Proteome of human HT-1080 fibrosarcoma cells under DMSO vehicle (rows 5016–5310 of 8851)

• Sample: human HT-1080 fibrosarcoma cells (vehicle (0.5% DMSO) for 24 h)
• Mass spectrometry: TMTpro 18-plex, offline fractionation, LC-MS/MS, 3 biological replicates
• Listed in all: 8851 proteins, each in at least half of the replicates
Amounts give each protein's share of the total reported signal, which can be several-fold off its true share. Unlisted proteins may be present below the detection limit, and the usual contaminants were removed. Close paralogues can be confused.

Rank	Gene	Accession	Protein name	Amount (ppm)
5016	PTPMT1	Q8WUK0	Phosphatidylglycerophosphatase and protein-tyrosine phosphatase 1	13
5017	RNF123	Q5XPI4	E3 ubiquitin-protein ligase RNF123	13
5018	CDC26	Q8NHZ8	Anaphase-promoting complex subunit CDC26	13
5019	RYBP	Q8N488	RING1 and YY1-binding protein	13
5020	ALDH5A1	P51649	Succinate-semialdehyde dehydrogenase, mitochondrial	13
5021	PHF8	H0Y3N9	Isoform of Q9UPP1, PHD finger protein 8	13
5022	UBE3B	Q7Z3V4	Ubiquitin-protein ligase E3B	13
5023	KANK1	A0A8J9BYE6	Isoform of Q14678, KN motif and ankyrin repeat domains 1	13
5024	TAF1	A0A804HIC2	Isoform of P21675, Transcription initiation factor TFIID subunit	13
5025	FOSL2	P15408	Fos-related antigen 2	13
5026	DLC1	Q96QB1	Rho GTPase-activating protein 7	13
5027	STARD3NL	O95772	STARD3 N-terminal-like protein	13
5028	EXT1	Q16394	Exostosin-1	13
5029	MARCHF7	Q9H992	E3 ubiquitin-protein ligase MARCHF7	13
5030	ALDH4A1	P30038	Delta-1-pyrroline-5-carboxylate dehydrogenase, mitochondrial	13
5031	KHDC4	Q7Z7F0	KH homology domain-containing protein 4	13
5032	ZBED5	Q49AG3	Zinc finger BED domain-containing protein 5	13
5033	ARMC9	Q7Z3E5	LisH domain-containing protein ARMC9	13
5034	SLC25A19	Q9HC21	Mitochondrial thiamine pyrophosphate carrier	13
5035	COPRS	Q9NQ92	Coordinator of PRMT5 and differentiation stimulator	13
5036	POLR2D	O15514	DNA-directed RNA polymerase II subunit RPB4	13
5037	RCHY1	Q96PM5	RING finger and CHY zinc finger domain-containing protein 1	13
5038	KIF3A	E9PES4	Isoform of Q9Y496, Kinesin-like protein	13
5039	TLK1	Q9UKI8	Serine/threonine-protein kinase tousled-like 1	13
5040	DNMT3A	Q9Y6K1	DNA (cytosine-5)-methyltransferase 3A	13
5041	GPR108	Q9NPR9	Protein GPR108	13
5042	ZFAND6	Q6FIF0	AN1-type zinc finger protein 6	13
5043	KCTD12	Q96CX2	BTB/POZ domain-containing protein KCTD12	13
5044	ADGRL2	B1ALU3	Isoform of O95490, Adhesion G protein-coupled receptor L2	13
5045	SHB	Q15464	SH2 domain-containing adapter protein B	13
5046	PARVB	Q9HBI1	Beta-parvin	13
5047	REXO1	Q8N1G1	RNA exonuclease 1 homolog	13
5048	NOP10	Q9NPE3	H/ACA ribonucleoprotein complex subunit 3	13
5049	H0Y858	H0Y858	Toll-like receptor 9	13
5050	BACH1	O14867	Transcription regulator protein BACH1	13
5051	PRKCI	P41743	Protein kinase C iota type	13
5052	STXBP6	Q8NFX7	Syntaxin-binding protein 6	13
5053	FADD	Q13158	FAS-associated death domain protein	13
5054	PPP2R2D	Q66LE6	Serine/threonine-protein phosphatase 2A 55 kDa regulatory subunit B delta isoform	13
5055	TMEM147	Q9BVK8	BOS complex subunit TMEM147	13
5056	METTL16	Q86W50	RNA N(6)-adenosine-methyltransferase METTL16	13
5057	IGSF8	Q969P0	Immunoglobulin superfamily member 8	13
5058	SPATA20	Q8TB22	Spermatogenesis-associated protein 20	13
5059	CYBRD1	Q53TN4	Plasma membrane ascorbate-dependent reductase CYBRD1	13
5060	SGCE	A0A2R8Y504	Isoform of O43556, Sarcoglycan epsilon	13
5061	COQ9	O75208	Ubiquinone biosynthesis protein COQ9, mitochondrial	13
5062	LRRC8E	Q6NSJ5	Volume-regulated anion channel subunit LRRC8E	13
5063	TXNDC11	Q6PKC3	Thioredoxin domain-containing protein 11	13
5064	EHHADH	Q08426	Peroxisomal bifunctional enzyme	13
5065	CCNK	O75909	Cyclin-K	13
5066	MSTO1	Q9BUK6	Protein misato homolog 1	13
5067	GMPPB	A0A7I2YQI5	Isoform of Q9Y5P6, mannose-1-phosphate guanylyltransferase	13
5068	SPN	P16150	Leukosialin	13
5069	FUT11	Q495W5	GDP-fucose protein O-fucosyltransferase 4	13
5070	LMBRD1	A0A3B3IT31	Isoform of Q9NUN5, LMBR1 domain containing 1	13
5071	MFSD5	Q6N075	Molybdate-anion transporter	13
5072	CKS2	P33552	Cyclin-dependent kinases regulatory subunit 2	13
5073	GINS4	Q9BRT9	DNA replication complex GINS protein SLD5	13
5074	NOL12	Q9UGY1	Nucleolar protein 12	13
5075	RBMS1	P29558	RNA-binding motif, single-stranded-interacting protein 1	13
5076	DMD	P11532	Dystrophin	13
5077	GTF2H1	P32780	General transcription factor IIH subunit 1	13
5078	TAB2	Q9NYJ8	TGF-beta-activated kinase 1 and MAP3K7-binding protein 2	13
5079	AMD1	A0A5F9ZHD5	Isoform of P17707, adenosylmethionine decarboxylase	13
5080	TTC33	Q6PID6	Tetratricopeptide repeat protein 33	13
5081	PRKRIP1	Q9H875	PRKR-interacting protein 1	13
5082	RPUSD3	Q6P087	Mitochondrial mRNA pseudouridine synthase RPUSD3	13
5083	DAXX	B4E1C1	Isoform of Q9UER7, Death domain-associated protein 6	13
5084	FDX1	P10109	Adrenodoxin, mitochondrial	13
5085	COMMD5	Q9GZQ3	COMM domain-containing protein 5	13
5086	CENPM	Q9NSP4	Centromere protein M	13
5087	MOCS2	O96007	Molybdopterin synthase catalytic subunit	13
5088	CSNK1D	H7BYT1	Isoform of P48730, Casein kinase 1 delta	13
5089	EDIL3	O43854	EGF-like repeat and discoidin I-like domain-containing protein 3	12
5090	LIN9	Q5TKA1	Protein lin-9 homolog	12
5091	POP5	Q969H6	Ribonuclease P/MRP protein subunit POP5	12
5092	RMI1	Q9H9A7	RecQ-mediated genome instability protein 1	12
5093	DROSHA	Q9NRR4	Ribonuclease 3	12
5094	FURIN	P09958	Furin	12
5095	C14orf119	Q9NWQ9	Uncharacterized protein C14orf119	12
5096	RBMX2	Q9Y388	RNA-binding motif protein, X-linked 2	12
5097	SFN	P31947	14-3-3 protein sigma	12
5098	SIRT6	Q8N6T7	NAD-dependent protein deacylase sirtuin-6	12
5099	SLC35E1	Q96K37	Solute carrier family 35 member E1	12
5100	POLE4	Q9NR33	DNA polymerase epsilon subunit 4	12
5101	PHF2	O75151	Lysine-specific demethylase PHF2	12
5102	DHRS7B	Q6IAN0	Dehydrogenase/reductase SDR family member 7B	12
5103	ABLIM3	O94929	Actin-binding LIM protein 3	12
5104	JUP	P14923	Junction plakoglobin	12
5105	PTPN13	Q12923	Tyrosine-protein phosphatase non-receptor type 13	12
5106	PRAG1	Q86YV5	Inactive tyrosine-protein kinase PRAG1	12
5107	GINS1	Q14691	DNA replication complex GINS protein PSF1	12
5108	SLC35A1	P78382	CMP-sialic acid transporter	12
5109	WARS2	Q9UGM6	Tryptophan--tRNA ligase, mitochondrial	12
5110	COPS7B	Q9H9Q2	COP9 signalosome complex subunit 7b	12
5111	C18orf32	Q8TCD1	UPF0729 protein C18orf32	12
5112	B4GALT7	Q9UBV7	Beta-1,4-galactosyltransferase 7	12
5113	TAPT1	Q6NXT6	Transmembrane anterior posterior transformation protein 1 homolog	12
5114	KANSL3	Q9P2N6	KAT8 regulatory NSL complex subunit 3	12
5115	EML1	A0A3B3IU69	Isoform of O00423, EMAP like 1	12
5116	CEP135	Q66GS9	Centrosomal protein of 135 kDa	12
5117	STX3	Q13277	Syntaxin-3	12
5118	POLR2L	P62875	DNA-directed RNA polymerases I, II, and III subunit RPABC5	12
5119	SNAPIN	O95295	SNARE-associated protein Snapin	12
5120	TBC1D1	A0A8V8TNS9	Isoform of Q86TI0, TBC1 domain family member 1	12
5121	SPG11	Q96JI7	Spatacsin	12
5122	TEP1	Q99973	Telomerase protein component 1	12
5123	LZTR1	Q8N653	Leucine-zipper-like transcriptional regulator 1	12
5124	NDEL1	Q9GZM8	Nuclear distribution protein nudE-like 1	12
5125	LAMTOR2	Q9Y2Q5	Ragulator complex protein LAMTOR2	12
5126	GIT2	Q14161	ARF GTPase-activating protein GIT2	12
5127	BCL2L12	Q9HB09	Bcl-2-like protein 12	12
5128	LIN54	Q6MZP7	Protein lin-54 homolog	12
5129	CST3	P01034	Cystatin-C	12
5130	ENTR1	Q96C92	Endosome-associated-trafficking regulator 1	12
5131	TRERF1	Q05GC8	Isoform of Q96PN7, Breast cancer anti-estrogen resistance 2	12
5132	BRF1	Q92994	Transcription factor IIIB 90 kDa subunit	12
5133	SLC35B1	P78383	Solute carrier family 35 member B1	12
5134	PCBP4	P57723	Poly(rC)-binding protein 4	12
5135	TAMM41	Q96BW9	Phosphatidate cytidylyltransferase, mitochondrial	12
5136	MSL1	Q68DK7	Male-specific lethal 1 homolog	12
5137	TRMT12	Q53H54	tRNA wybutosine-synthesizing protein 2 homolog	12
5138	ADAT1	Q9BUB4	tRNA-specific adenosine deaminase 1	12
5139	SIK3	H0Y4E8	Isoform of Q9Y2K2, non-specific serine/threonine protein kinase	12
5140	NSUN4	Q96CB9	5-cytosine rRNA methyltransferase NSUN4	12
5141	SUOX	P51687	Sulfite oxidase, mitochondrial	12
5142	ELF1	P32519	ETS-related transcription factor Elf-1	12
5143	BRMS1L	Q5PSV4	Breast cancer metastasis-suppressor 1-like protein	12
5144	SEMA4B	Q9NPR2	Semaphorin-4B	12
5145	MPP1	Q00013	55 kDa erythrocyte membrane protein	12
5146	ARHGEF17	Q96PE2	Rho guanine nucleotide exchange factor 17	12
5147	RAD54L2	Q9Y4B4	Helicase ARIP4	12
5148	NCK2	O43639	Cytoplasmic protein NCK2	12
5149	SLC20A2	Q08357	Sodium-dependent phosphate transporter 2	12
5150	NKIRAS1	G5E9P3	Isoform of Q9NYS0, NFKB inhibitor interacting Ras like 1	12
5151	CLN5	O75503	Bis(monoacylglycero)phosphate synthase CLN5	12
5152	WASL	O00401	Actin nucleation-promoting factor WASL	12
5153	SS18	Q15532	Protein SSXT	12
5154	GLCE	O94923	D-glucuronyl C5-epimerase	12
5155	PHYH	O14832	Phytanoyl-CoA dioxygenase, peroxisomal	12
5156	GTPBP6	O43824	Putative GTP-binding protein 6	12
5157	CARMIL1	Q5VZK9	F-actin-uncapping protein LRRC16A	12
5158	IDUA	P35475	Alpha-L-iduronidase	12
5159	CDCA7L	Q96GN5	Cell division cycle-associated 7-like protein	12
5160	PAPOLG	Q9BWT3	Poly(A) polymerase gamma	12
5161	YIPF4	Q9BSR8	Protein YIPF4	12
5162	INPP4A	Q96PE3	Inositol polyphosphate-4-phosphatase type I A	12
5163	KLHL5	Q96PQ7	Kelch-like protein 5	12
5164	SNX18	Q96RF0	Sorting nexin-18	12
5165	ZFAND5	O76080	AN1-type zinc finger protein 5	12
5166	GAN	Q9H2C0	Gigaxonin	12
5167	WDR62	A0A7P0TBE7	Isoform of O43379, WD repeat domain 62	12
5168	ATP11A	E9PEJ6	Isoform of P98196, Phospholipid-transporting ATPase	12
5169	EMC6	Q9BV81	ER membrane protein complex subunit 6	12
5170	RAB33B	Q9H082	Ras-related protein Rab-33B	12
5171	CPSF4	O95639	Cleavage and polyadenylation specificity factor subunit 4	12
5172	SMYD3	Q9H7B4	Histone-lysine N-methyltransferase SMYD3	12
5173	ZNF629	Q9UEG4	Zinc finger protein 629	12
5174	SLC9A1	P19634	Sodium/hydrogen exchanger 1	12
5175	ZNF579	Q8NAF0	Zinc finger protein 579	12
5176	WDR83	Q9BRX9	WD repeat domain-containing protein 83	12
5177	RABL2A	Q9UBK7	Rab-like protein 2A	12
5178	NUDT1	P36639	Oxidized purine nucleoside triphosphate hydrolase	12
5179	HAUS1	Q96CS2	HAUS augmin-like complex subunit 1	12
5180	TM2D3	Q9BRN9	TM2 domain-containing protein 3	12
5181	RETREG3	Q86VR2	Reticulophagy regulator 3	12
5182	TMEM97	Q5BJF2	Sigma intracellular receptor 2	12
5183	RAB24	Q969Q5	Ras-related protein Rab-24	12
5184	TBX3	O15119	T-box transcription factor TBX3	12
5185	NOTCH1	P46531	Neurogenic locus notch homolog protein 1	12
5186	ZMYM1	Q5SVZ6	Zinc finger MYM-type protein 1	12
5187	GALNT16	Q8N428	Polypeptide N-acetylgalactosaminyltransferase 16	12
5188	SAR1B	Q9Y6B6	Small COPII coat GTPase SAR1B	12
5189	DENND4A	A0A0U1RR27	Isoform of Q7Z401, DENN domain containing 4A	12
5190	DNAJB2	P25686	DnaJ homolog subfamily B member 2	12
5191	MRPL23	Q16540	Large ribosomal subunit protein uL23m	12
5192	DMAC2	Q9NW81	Distal membrane-arm assembly complex protein 2	12
5193	RNF121	Q9H920	E3 ubiquitin ligase RNF121	12
5194	GZF1	Q9H116	GDNF-inducible zinc finger protein 1	12
5195	INTS15	Q96N11	Integrator complex subunit 15	12
5196	ARC	Q7LC44	Activity-regulated cytoskeleton-associated protein	12
5197	TAF6	J3KR72	Isoform of P49848, Transcription initiation factor TFIID subunit 6	12
5198	RALGAPA1	A0A1B0GUI1	Isoform of Q6GYQ0, Ral GTPase activating protein catalytic subunit alpha 1	12
5199	NFATC2IP	Q8NCF5	NFATC2-interacting protein	12
5200	GCFC2	P16383	Intron Large complex component GCFC2	12
5201	ZKSCAN1	P17029	Zinc finger protein with KRAB and SCAN domains 1	12
5202	DHRS1	Q96LJ7	Dehydrogenase/reductase SDR family member 1	12
5203	MLLT1	Q03111	Protein ENL	12
5204	MBNL2	Q5VZF2	Muscleblind-like protein 2	12
5205	APH1A	Q96BI3	Gamma-secretase subunit APH-1A	12
5206	CYB5R4	Q7L1T6	Cytochrome b5 reductase 4	12
5207	LPXN	O60711	Leupaxin	12
5208	ZFYVE9	O95405	Zinc finger FYVE domain-containing protein 9	12
5209	FAM118B	Q9BPY3	Protein FAM118B	12
5210	PEX19	P40855	Peroxisomal biogenesis factor 19	12
5211	HSPB8	Q9UJY1	Heat shock protein beta-8	12
5212	ENOSF1	A0A3F2YNX7	Isoform of Q7L5Y1, L-fuconate dehydratase	12
5213	OTUD5	Q96G74	OTU domain-containing protein 5	12
5214	BAG4	O95429	BAG family molecular chaperone regulator 4	12
5215	PI4K2B	Q8TCG2	Phosphatidylinositol 4-kinase type 2-beta	12
5216	SNTB1	Q13884	Beta-1-syntrophin	12
5217	DHDDS	Q86SQ9	Dehydrodolichyl diphosphate synthase complex subunit DHDDS	11
5218	AP4M1	C9JC87	Isoform of O00189, AP-4 complex subunit mu-1	11
5219	RRN3	Q9NYV6	RNA polymerase I-specific transcription initiation factor RRN3	11
5220	ARHGAP22	Q7Z5H3	Rho GTPase-activating protein 22	11
5221	HECTD4	A0A804HJX8	Isoform of Q9Y4D8, HECT domain E3 ubiquitin protein ligase 4	11
5222	SASH1	O94885	SAM and SH3 domain-containing protein 1	11
5223	MFGE8	Q08431	Lactadherin	11
5224	TRPM4	Q8TD43	Transient receptor potential cation channel subfamily M member 4	11
5225	SLC12A9	Q9BXP2	Solute carrier family 12 member 9	11
5226	SPHK1	Q9NYA1	Sphingosine kinase 1	11
5227	WDCP	Q9H6R7	WD repeat and coiled-coil-containing protein	11
5228	RAB29	O14966	Ras-related protein Rab-7L1	11
5229	TMEM14C	Q9P0S9	Transmembrane protein 14C	11
5230	PNMA2	Q9UL42	Paraneoplastic antigen Ma2	11
5231	CLGN	O14967	Calmegin	11
5232	IFT25	Q9Y547	Intraflagellar transport protein 25 homolog	11
5233	MTRF1	O75570	Peptide chain release factor 1, mitochondrial	11
5234	WDR45B	Q5MNZ6	WD repeat domain phosphoinositide-interacting protein 3	11
5235	SFXN4	Q6P4A7	Sideroflexin-4	11
5236	SLC38A2	Q96QD8	Sodium-coupled neutral amino acid symporter 2	11
5237	TENT2	Q6PIY7	Poly(A) RNA polymerase GLD2	11
5238	DNAJC25	Q9H1X3	DnaJ homolog subfamily C member 25	11
5239	H0YIV9	H0YIV9	readthrough, Glutamyl-tRNA(Gln) amidotransferase subunit C, mitochondrial	11
5240	LAMB2	P55268	Laminin subunit beta-2	11
5241	PGM2L1	Q6PCE3	Glucose 1,6-bisphosphate synthase	11
5242	XPA	P23025	DNA repair protein complementing XP-A cells	11
5243	MTNAP1	Q9BSJ5	Mitochondrial nucleoid-associated protein 1	11
5244	SPATA2	Q9UM82	Spermatogenesis-associated protein 2	11
5245	PIP4P2	Q8N4L2	Type 2 phosphatidylinositol 4,5-bisphosphate 4-phosphatase	11
5246	AK5	Q9Y6K8	Adenylate kinase isoenzyme 5	11
5247	LETMD1	Q6P1Q0	LETM1 domain-containing protein 1	11
5248	MTMR12	Q9C0I1	Myotubularin-related protein 12	11
5249	NMRAL1	Q9HBL8	NmrA-like family domain-containing protein 1	11
5250	PLCD3	Q8N3E9	1-phosphatidylinositol 4,5-bisphosphate phosphodiesterase delta-3	11
5251	FANCG	O15287	Fanconi anemia group G protein	11
5252	DTWD1	Q8N5C7	tRNA-uridine aminocarboxypropyltransferase 1	11
5253	TRIT1	Q9H3H1	tRNA dimethylallyltransferase	11
5254	MED30	Q96HR3	Mediator of RNA polymerase II transcription subunit 30	11
5255	POP7	O75817	Ribonuclease P protein subunit p20	11
5256	EVI5	A0A804HIC4	Isoform of O60447, Ecotropic viral integration site 5	11
5257	R3HDM4	Q96D70	R3H domain-containing protein 4	11
5258	PRR11	Q96HE9	Proline-rich protein 11	11
5259	RIOK2	Q9BVS4	Serine/threonine-protein kinase RIO2	11
5260	PYCR3	A0A0A0MQS1	Isoform of Q53H96, Pyrroline-5-carboxylate reductase	11
5261	MALSU1	Q96EH3	Mitochondrial assembly of ribosomal large subunit protein 1	11
5262	MARF1	Q9Y4F3	Meiosis regulator and mRNA stability factor 1	11
5263	FSIP2	Q5CZC0	Fibrous sheath-interacting protein 2	11
5264	NADSYN1	Q6IA69	Glutamine-dependent NAD(+) synthetase	11
5265	APAF1	O14727	Apoptotic protease-activating factor 1	11
5266	NARF	Q9UHQ1	Nuclear prelamin A recognition factor	11
5267	SP140L	Q9H930	Nuclear body protein SP140-like protein	11
5268	MAGEA3	P43357	Melanoma-associated antigen 3	11
5269	PYURF	Q96I23	Protein preY, mitochondrial	11
5270	C7orf25	Q9BPX7	UPF0415 protein C7orf25	11
5271	NOL3	O60936	Nucleolar protein 3	11
5272	ADARB1	A0A994J4V7	Isoform of P78563, Adenosine deaminase RNA specific B1	11
5273	NMNAT1	Q9HAN9	Nicotinamide/nicotinic acid mononucleotide adenylyltransferase 1	11
5274	PYGO2	Q9BRQ0	Pygopus homolog 2	11
5275	ARAP3	Q8WWN8	Arf-GAP with Rho-GAP domain, ANK repeat and PH domain-containing protein 3	11
5276	WAC	Q9BTA9	WW domain-containing adapter protein with coiled-coil	11
5277	ALKBH4	Q9NXW9	Alpha-ketoglutarate-dependent dioxygenase alkB homolog 4	11
5278	RABEPK	Q7Z6M1	Rab9 effector protein with kelch motifs	11
5279	KDM2B	Q8NHM5	Lysine-specific demethylase 2B	11
5280	HSD11B1	P28845	11-beta-hydroxysteroid dehydrogenase 1	11
5281	NME1	P15531	Nucleoside diphosphate kinase A	11
5282	SPG7	Q9UQ90	Mitochondrial inner membrane m-AAA protease component paraplegin	11
5283	MMTAG2	Q9BU76	Multiple myeloma tumor-associated protein 2	11
5284	RELB	Q01201	Transcription factor RelB	11
5285	GTPBP8	Q8N3Z3	GTP-binding protein 8	11
5286	CISD1	Q9NZ45	CDGSH iron-sulfur domain-containing protein 1	11
5287	FLYWCH1	Q4VC44	FLYWCH-type zinc finger-containing protein 1	11
5288	WRAP53	Q9BUR4	Telomerase Cajal body protein 1	11
5289	DFFB	B4DZS0	Isoform of O76075, DNA fragmentation factor subunit beta	11
5290	GET4	Q7L5D6	Golgi to ER traffic protein 4 homolog	11
5291	LENG1	Q96BZ8	Leukocyte receptor cluster member 1	11
5292	DPP8	Q6V1X1	Dipeptidyl peptidase 8	11
5293	MICALL2	Q8IY33	MICAL-like protein 2	11
5294	ATF1	P18846	Cyclic AMP-dependent transcription factor ATF-1	11
5295	TCAF2	A6NFQ2	TRPM8 channel-associated factor 2	11
5296	KCT2	Q8NC54	Keratinocyte-associated transmembrane protein 2	11
5297	ARHGEF28	Q8N1W1	Rho guanine nucleotide exchange factor 28	11
5298	MEA1	A0A2R8Y7W8	Isoform of Q16626, Male-enhanced antigen 1	11
5299	RBM33	Q96EV2	RNA-binding protein 33	11
5300	CD9	F5GXT1	Isoform of P21926, Tetraspanin	11
5301	HAUS4	Q9H6D7	HAUS augmin-like complex subunit 4	11
5302	WRN	Q14191	Bifunctional 3'-5' exonuclease/ATP-dependent helicase WRN	11
5303	EXD2	Q9NVH0	Exonuclease 3'-5' domain-containing protein 2	11
5304	RNF167	Q9H6Y7	E3 ubiquitin-protein ligase RNF167	11
5305	PHF10	Q8WUB8	PHD finger protein 10	11
5306	BTBD10	Q9BSF8	BTB/POZ domain-containing protein 10	11
5307	CEP41	A0A6Q8PF12	Isoform of Q9BYV8, Centrosomal protein 41	11
5308	SUCO	Q9UBS9	SUN domain-containing ossification factor	11
5309	SERPINB2	P05120	Plasminogen activator inhibitor 2	11
5310	OXSM	Q9NWU1	3-oxoacyl-[acyl-carrier-protein] synthase, mitochondrial	11